Ncapg2 (Condensin-2 complex subunit G2) in Mus musculus [Q6DFV1]

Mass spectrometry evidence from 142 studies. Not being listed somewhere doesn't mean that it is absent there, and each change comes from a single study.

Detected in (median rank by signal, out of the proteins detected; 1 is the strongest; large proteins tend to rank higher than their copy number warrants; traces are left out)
• B cells | no. 990 of 7500 (1 study)
• Th17 cells | no. 1100 of 6000 (1 study)
• Th2 cells | no. 1400 of 7200 (2 studies, 1100 to 1800)
• lymph node T cells | no. 1500 of 7000 (1 study)
• B16-F10 cells | no. 1600 of 7400 (1 study)
• spermatocytes | no. 1700 of 7000 (1 study)
• spinal cord macrophages | no. 1900 of 8400 (1 study)
• Neuro-2a cells | no. 1800 of 7200 (2 studies, 1400 to 2200)
• T cells | no. 1800 of 6800 (2 studies, 1300 to 2200)
• aorta | no. 970 of 1900 (1 study)
• cytotoxic T cells | no. 2100 of 6600 (5 studies, 1400 to 2700)
• MH22a cells | no. 2100 of 6300 (1 study)
• embryo head | no. 2300 of 7400 (1 study)
• thymus | no. 2400 of 7900 (2 studies, 2200 to 2700)
• spleen | no. 2300 of 7000 (4 studies, 1700 to 4000)
• bone marrow pro/pre-B cells | no. 1800 of 4200 (1 study)
• MutuDC cells | no. 2400 of 6400 (1 study)
• CD8+ T cells | no. 2600 of 6900 (8 studies, middle half 2000 to 2900)
• bone marrow | no. 2800 of 7600 (2 studies, 2200 to 3400)
• KPK cells | no. 1900 of 3700 (1 study)
• somites | no. 2700 of 7500 (1 study)
• activated splenocytes | no. 2300 of 5000 (1 study)
• RAW264.7 cells | no. 2200 of 4900 (1 study)
• pre-B cells | no. 1800 of 3100 (1 study)
• ML-1 cells | no. 2700 of 7000 (1 study)
• lung tumor | no. 2400 of 5000 (2 studies, 1700 to 3100)
• anterior presomitic mesoderm | no. 2900 of 7500 (1 study)
• KP-1 cells | no. 2000 of 3600 (1 study)
• γδT17 cells | no. 2600 of 6100 (1 study)
• T-cell blasts | no. 2200 of 4100 (1 study)
• colon epithelial cells | no. 2700 of 6200 (2 studies, 1900 to 3500)
• bone marrow inflammatory monocytes | no. 2800 of 6700 (1 study)
• embryonic fibroblasts | no. 2900 of 6700 (12 studies, middle half 2200 to 4000)
• AML cells | no. 2700 of 5600 (1 study)
• CD4+ T cells | no. 2900 of 6600 (4 studies, 1900 to 3600)
• Hoxb8-derived neutrophils | no. 2300 of 3900 (1 study)
• spermatogonia | no. 2800 of 5900 (2 studies, 2400 to 3100)
• blood progenitor cells | no. 3300 of 8300 (1 study)
• bone marrow neutrophils | no. 2300 of 3800 (2 studies, 2200 to 2400)
• LLC cells | no. 2800 of 5500 (1 study)
• posterior presomitic mesoderm | no. 3300 of 7400 (1 study)
• IMG microglial cells | no. 3400 of 7700 (2 studies, 3100 to 3600)
• head | no. 2900 of 5800 (1 study)
• C2C12 cells | no. 3000 of 6100 (2 studies, 2800 to 3200)
• lung adenocarcinoma cells | no. 2900 of 5500 (1 study)
• CLU177 cells | no. 2500 of 4100 (1 study)
• MIN6 cells | no. 3600 of 8300 (1 study)
• testis | no. 3400 of 7200 (1 study)
• bone marrow monocytes | no. 2500 of 4100 (1 study)
• embryo | no. 3000 of 5700 (1 study)
• bone marrow-derived macrophages | no. 3400 of 7100 (4 studies, 2200 to 4700)
• microglia | no. 3500 of 7400 (1 study)
• NIH-3T3 cells | no. 3300 of 6800 (3 studies, 2800 to 3500)
• mIMCD3 cells | no. 3000 of 5400 (1 study)
• embryonic stem cells | no. 3300 of 6400 (11 studies, middle half 2600 to 3400)
• Hoxb8 progenitor cells | no. 2900 of 4800 (1 study)
• fetal liver HSPCs | no. 2500 of 3800 (1 study)
• pluripotent stem cells | no. 3500 of 7000 (1 study)
• immortalized bone marrow-derived macrophages | no. 3000 of 5100 (1 study)
• round spermatids | no. 3600 of 7000 (1 study)
• Ba/F3 cells | no. 3100 of 5300 (2 studies, 3000 to 3200)
• immortalized macrophages | no. 3000 of 4900 (1 study)
• E0771 cells | no. 3400 of 6000 (1 study)
• spinal cord neural stem cells | no. 3300 of 5400 (1 study)
• BV-2 cells | no. 3500 of 6200 (3 studies, 3500 to 5400)
• hematopoietic progenitor cells | no. 3800 of 6600 (1 study)
• cortical GFP-negative cells | no. 3200 of 4700 (1 study)
• fibroblasts | no. 3800 of 6400 (2 studies, 2200 to 5400)
• MEF cells | no. 3500 of 5100 (1 study)
• gastruloids | no. 3500 of 5000 (1 study)
• neocortex | no. 3500 of 5100 (1 study)
• forearm bone | no. 4000 of 6400 (1 study)
• muscle stem cells | no. 4100 of 6900 (1 study)
• mini-oocytes | no. 3900 of 6000 (1 study)
• BMA3.1A7 cells | no. 3700 of 5500 (1 study)
• activated B cells | no. 4400 of 7800 (2 studies, 3800 to 5100)
• J774A.1 cells | no. 4100 of 5900 (1 study)
• femur | no. 4300 of 6200 (1 study)
• spinal cord stem cell cultures | no. 4900 of 7700 (1 study)

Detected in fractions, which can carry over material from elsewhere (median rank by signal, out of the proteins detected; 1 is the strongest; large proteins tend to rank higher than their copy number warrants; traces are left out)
• J774 macrophages, light membranes | no. 380 of 3100 (1 study)
• embryonic stem cells, mitotic chromosomes | no. 730 of 3100 (1 study)
• C2C12 cells, nucleus | no. 1000 of 5800 (1 study)
• embryonic stem cells, nuclear extract | no. 890 of 3800 (1 study)
• pluripotent stem cells, chromatin | no. 1300 of 5600 (1 study)
• embryonic stem cells, chromatin | no. 1700 of 6100 (2 studies, 1200 to 2200)

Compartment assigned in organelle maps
• nucleus | liver

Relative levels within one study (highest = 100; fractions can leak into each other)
• bone marrow 100, spleen 84, stomach 14, large intestine 14

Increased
• LPS + IL-4 stimulation vs naive [primary B cells from mouse lymph nodes, activated in culture]: quantified only in LPS + IL-4 (n=3)
• LPS and IL-4 (24 h) vs naive [CD19+ B cells sorted from lymph nodes of adult C57BL/6 mice]: 31× (n=3)
• CD3/CD28 stimulation for 48 h vs not stimulated, Foxk1 knockout [CD8+ T cells from wild-type mice]: 5.7× (n=4)
• DSS colitis day 10 vs healthy [decellularized extracellular matrix of colon from mice]: 1.8× (n=5)
• wild-type C. rodentium-attached cells (6 dpi) vs uninfected [EpCAM+ colonic epithelial cells sorted from distal colon of C57BL/6 mice]: 1.4× (n=3)
• CRM12 C. rodentium-attached cells (6 dpi) vs uninfected [EpCAM+ colonic epithelial cells sorted from distal colon of C57BL/6 mice]: 1.5× (n=3)
• treated vs untreated [distal colon of mice]: 1.5× (n=8)
• 2i + LIF medium vs serum + LIF medium [chromatin purified by SPACE from 46C mouse embryonic stem cells]: 1.7× (n=2)
• 96 h vs 0 h [mouse embryonic stem cell-derived gastruloids]: 1.5× (n=3)
• 120 h vs 0 h [mouse embryonic stem cell-derived gastruloids]: 1.6× (n=3)
• 72 h vs 0 h [mouse embryonic stem cell-derived gastruloids]: 1.5× (n=3)
• LPS (24 h) vs untreated, in MARCKS knockout cells [immortalized mouse macrophages with CRISPR MARCKS knockout]: 1.6× (n=3)
• anti-THSD7A IgG vs control IgG, in wild-type mice [isolated glomeruli of mice]: 2.5× (n=7)
• CDAHFD vs regular chow [liver of mice]: 2.4× (n=6)

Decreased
• Eif4a1 knockout vs wild type [splenic B cells from Cd23-cre mice activated for 24 h on CD40L-expressing feeder cells with IL-4]: 3× (n=3)
• Myc knockout vs control [splenic follicular B cells from mice, sorted and activated in culture with anti-IgM and IL-4 for 24 h]: 1.6× (n=3)
• rapamycin vs no rapamycin, both with anti-IgM + anti-CD40 + IL-4 [primary B cells from mouse lymph nodes, activated in culture]: 8.7× (n=3)
• MYCi361 vs untreated, both activated [primary B cells from mouse lymph nodes]: 3.8× (n=3)
• C. rodentium-attached vs non-attached cells, wild-type infection at 6 dpi [EpCAM+ colonic epithelial cells sorted from distal colon of C57BL/6 mice]: 1.6× (n=3)
• C. rodentium-attached vs non-attached cells, CRM12 infection at 6 dpi [EpCAM+ colonic epithelial cells sorted from distal colon of C57BL/6 mice]: 1.4× (n=3)
• Ctu1 knockout vs control, both with 50 nM rapamycin [mouse EPP2 pancreatic cancer cells with doxycycline-induced Cas9]: 1.5× (n=5)
• Elp3 knockout vs control, both with 50 nM rapamycin [mouse EPP2 pancreatic cancer cells with doxycycline-induced Cas9]: 1.6× (n=5)
• Mycobacterium tuberculosis infection (MOI 5, 24 h) vs uninfected [J774.2 mouse macrophage cells]: 2.2× (n=3)
• Neisseria OMVs (50 µg/mL, 24 h) vs PBS [mouse macrophages in culture]: 1.9× (n=3)
• IL-4 vs untreated [cultured primary mouse mast cells]: 2.1× (n=4)
• IgE and IL-4 vs untreated [cultured primary mouse mast cells]: 3.4× (n=4)
• IgE and IL-33 vs untreated [cultured primary mouse mast cells]: 2.5× (n=4)
• IL-4 and IL-33 vs untreated [cultured primary mouse mast cells]: 5.2× (n=4)
• IgE, IL-4 and IL-33 vs untreated [cultured primary mouse mast cells]: 3× (n=4)
• LPS vs untreated, in ROSA control knockout cells [RAW264.7-Dox-Cas9 mouse macrophage cells with Cas9 induced by doxycycline]: 2× (n=3)
• early pachytene vs zygotene spermatocytes [sorted male germ cells from mouse testis]: 1.6× (n=3)
• early diplotene vs late pachytene spermatocytes [sorted male germ cells from mouse testis]: 1.5× (n=3)
• 4 weeks vs 1 week of age [spleen of C57BL/6J mice]: 2.4× (n=10)
• 8 weeks vs 4 weeks of age [spleen of C57BL/6J mice]: 2.5× (n=10)
• fluvastatin pre-treatment vs none, both LPS + IL-4 in normal medium [splenic B cells from adult C57BL/6J mice]: 1.6× (n=4)

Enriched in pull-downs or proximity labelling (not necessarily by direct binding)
• HA-IKZF1 wild-type pull-down vs control cells pull-down [anti-HA pull-downs from mouse B3 pre-B cells]: 19× (n=3)
• EdU pulse vs DMSO control, harvested immediately [streptavidin pull-downs of EdU-labelled DNA-bound proteins from murine polyomavirus-infected C57 mouse embryonic fibroblasts]: quantified only in Pulse EdU (n=5)
• flow-sorted mitotic chromosomes vs mitotic lysate pellet [mitotic lysate pellet of metaphase-arrested mouse E14Tg2a embryonic stem cells]: 5.1× (n=3)
• anti-NCAPH2 antibody pull-down vs rabbit IgG control [anti-NCAPH2 antibody (Bethyl A302-276A) pull-downs from mouse E14 embryonic stem cells]: 310× (n=4)
• Ncaph2-FLAG pull-down vs untagged control [anti-FLAG pull-downs from mouse E14 embryonic stem cells]: 520× (n=4)

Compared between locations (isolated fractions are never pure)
• GFP-positive interneurons vs GFP-negative cells, both sham [Mus musculus]: 1.8× higher (n=6)
• exosomes vs parental cell lysate [Mus musculus T-cell blasts]: 77× lower (n=3)

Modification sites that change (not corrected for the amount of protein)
• S86 phosphorylation (Q6DFV1): HBSS starvation (1 h) vs fed DMEM, in ULK1-re-expressing cells [ULK1/ULK2 double knockout mouse embryonic fibroblasts]: 1.7× lower (n=5)